Mus musculus Fbxo40 – F-box only protein 40

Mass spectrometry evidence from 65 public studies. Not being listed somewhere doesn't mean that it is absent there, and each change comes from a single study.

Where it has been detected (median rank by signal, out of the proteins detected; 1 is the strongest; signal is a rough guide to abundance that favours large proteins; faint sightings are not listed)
  heart left ventricle  no. 770 of 5000 (3 studies, 740 to 1200)
  muscle  no. 820 of 3500 (1 study)
  gastrocnemius muscle  no. 1100 of 3400 (5 studies, 330 to 1800)
  quadriceps muscle  no. 1100 of 3100 (3 studies, 760 to 1200)
  tibialis anterior muscle  no. 1200 of 3000 (1 study)
  muscle-tendon junction  no. 1300 of 3400 (1 study)
  cardiomyocytes  no. 1700 of 5800 (2 studies, 1100 to 2200)
  left ventricle  no. 1600 of 4800 (5 studies, 1300 to 2000)
  diaphragm  no. 1900 of 6100 (1 study)
  skeletal muscle  no. 1400 of 3700 (12 studies, middle half 1200 to 1800)
  right ventricle  no. 1700 of 4900 (3 studies, 1500 to 2100)
  skeletal muscle fibers  no. 1000 of 1700 (2 studies, 930 to 1200)
  left atrium  no. 1900 of 5300 (2 studies, 1700 to 2100)
  heart  no. 1800 of 4400 (23 studies, middle half 1300 to 2300)
  soleus muscle  no. 2000 of 4900 (4 studies, 1200 to 2300)
  right atrium  no. 2200 of 5500 (2 studies, 2000 to 2500)
  rectus femoris muscle  no. 1900 of 2700 (1 study)
  MII oocytes  no. 3000 of 5200 (2 studies, 2600 to 3300)
  mini-oocytes  no. 3900 of 6000 (1 study)

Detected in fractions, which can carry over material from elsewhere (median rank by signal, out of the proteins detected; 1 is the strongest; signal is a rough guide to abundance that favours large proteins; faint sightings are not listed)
  heart left ventricle, soluble fraction  no. 510 of 3800 (1 study)
  heart, decellularized extracellular matrix  no. 530 of 2600 (1 study)
  gastrocnemius muscle, soluble fraction  no. 690 of 4300 (1 study)
  skeletal muscle, insoluble fraction  no. 530 of 1800 (1 study)

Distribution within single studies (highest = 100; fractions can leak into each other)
  left ventricle 100, right ventricle 84, left atrium 47, right atrium 29
  skeletal muscle 100, heart 72, kidney 29

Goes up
  cardiac-specific Cox10 knockout vs wild type — heart of young mice — 1.4× (n=5)
  postnatal day 5 vs day 2 — oocytes isolated from mouse ovaries — 5.8× (n=6)
  4 weeks vs 1 week of age — spleen of C57BL/6J mice — 2.2× (n=10)

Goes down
  COX10 knockout vs wild type — gastrocnemius muscle of adult male mice — 2× (n=3)
  4 weeks vs 1 week of age — kidney of C57BL/6J mice — 2.5× (n=10)
  4 weeks vs 1 week of age — liver of C57BL/6J mice — 2.2× (n=10)
  postnatal day 15 vs day 10 — oocytes isolated from mouse ovaries — 2× (n=6)
  Pkp2 conditional knockout vs control — right ventricle of mice — 1.4× (n=5)
  p300/CBP double knockout (day 3) vs wild type — tibialis anterior skeletal muscle of adult mice — 1.7× (n=3)
  p300/CBP double knockout (day 5) vs wild type — tibialis anterior skeletal muscle of adult mice — 2.3× (n=3)

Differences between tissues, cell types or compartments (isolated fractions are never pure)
  left atrium vs left ventricle — heart tissue of mice — 2.1× lower (n=3)
  right atrium vs right ventricle — heart tissue of mice — 2.7× lower (n=3)
  tendon vs central muscle — soleus muscle of mice, dissected into parts — 2.8× lower (n=4)
  tendon vs muscle-tendon junction — soleus muscle of mice, dissected into parts — 2.9× lower (n=4)